Bacteroides thetaiotaomicron BT_2261 – Lipid-binding hydrolase

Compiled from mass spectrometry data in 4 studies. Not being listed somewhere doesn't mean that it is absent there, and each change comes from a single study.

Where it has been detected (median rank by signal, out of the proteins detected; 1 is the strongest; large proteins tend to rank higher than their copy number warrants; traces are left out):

cultured cells — rank 430 of 2000 (2 studies, 290 to 580)

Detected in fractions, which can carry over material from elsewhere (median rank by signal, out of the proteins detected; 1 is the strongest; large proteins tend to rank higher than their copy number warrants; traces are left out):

cultured cells, outer membrane vesicles — rank 53 of 760 (1 study)
cultured cells, membranes — rank 130 of 3200 (1 study)

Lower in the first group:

egg-white protein vs glucose as sole carbon source [Bacteroides thetaiotaomicron VPI-5482 cultures in minimal medium]: 5-fold (n=3)
soy protein vs glucose as sole carbon source [Bacteroides thetaiotaomicron VPI-5482 cultures in minimal medium]: 4.2-fold (n=3)
rokA (glucokinase) deletion vs wild type [whole cells of Bacteroides thetaiotaomicron VPI-5482]: 4.2-fold (n=5)